Caenorhabditis elegans C05D11.1, Uncharacterized protein C05D11.1

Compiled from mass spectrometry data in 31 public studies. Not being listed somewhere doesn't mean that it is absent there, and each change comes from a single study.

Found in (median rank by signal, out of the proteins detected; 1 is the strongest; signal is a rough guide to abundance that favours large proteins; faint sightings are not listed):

• young adult; #390 of 4900 (3 studies, 190 to 460)
• whole animal; #510 of 4700 (4 studies, 440 to 630)
• larva; #440 of 3300 (1 study)
• dauer larva; #540 of 3100 (1 study)
• whole body; #820 of 5100 (9 studies, middle half 320 to 920)
• embryo; #540 of 1900 (1 study)
• whole organism; #890 of 4100 (6 studies, 620 to 1100)
• gonad; #800 of 2500 (1 study)
• whole worm; #660 of 1400 (1 study)
• L4 larva; #1100 of 3800 (2 studies, 930 to 1300)
• gravid adult; #1100 of 3400 (1 study)
• intestine; #920 of 2100 (1 study)
• adult worm; #1300 of 2100 (1 study)

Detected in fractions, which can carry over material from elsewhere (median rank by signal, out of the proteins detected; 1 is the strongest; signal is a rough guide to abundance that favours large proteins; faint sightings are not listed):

• whole-animal lysate, soluble fraction; #540 of 4000 (1 study)
• whole animal, insoluble fraction; #640 of 3900 (1 study)

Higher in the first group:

• added Sip1 vs no added chaperone, in insoluble fraction of lysate from non-synchronized hsp-17 deletion Caenorhabditis elegans heated at 37 °C: 6.3× (n=4)
• adult day 12 vs adult day 2, both control RNAi, in whole adult Caenorhabditis elegans worms fed E. coli HT115: 2.4× (n=5)

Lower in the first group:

• tif-1A RNAi vs control RNAi at adult day 12, in whole adult Caenorhabditis elegans worms fed E. coli HT115: 2.1× (n=5)

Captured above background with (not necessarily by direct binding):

• Sip1 pull-down vs pre-immune serum control, at 37 °C, in antiserum co-immunoprecipitations from lysate of mixed-stage Caenorhabditis elegans worms: 18× (n=3)
• Hsp16.2 pull-down vs pre-immune serum control, at 37 °C, in antiserum co-immunoprecipitations from lysate of mixed-stage Caenorhabditis elegans worms: 15× (n=3)